== C54E10.6 – Protein MNN4-like, Caenorhabditis elegans ==

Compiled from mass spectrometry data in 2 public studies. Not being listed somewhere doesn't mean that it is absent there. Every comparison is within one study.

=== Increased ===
- UV-B (60 mJ/cm2, 6 h) vs mock treatment — whole L1 larvae of Caenorhabditis elegans (wild type N2) — 1.8× (n=5)
- UV-B (60 mJ/cm2, 6 h) vs mock treatment — whole L1 larvae of Caenorhabditis elegans lin-52(n771) mutants — 1.8× (n=5)
- day 5 vs day 1 of adulthood, wild type — whole adult C. elegans worms — 6.2× (n=4)
- day 15 vs day 1 of adulthood, wild type — whole adult C. elegans worms — 8× (n=4)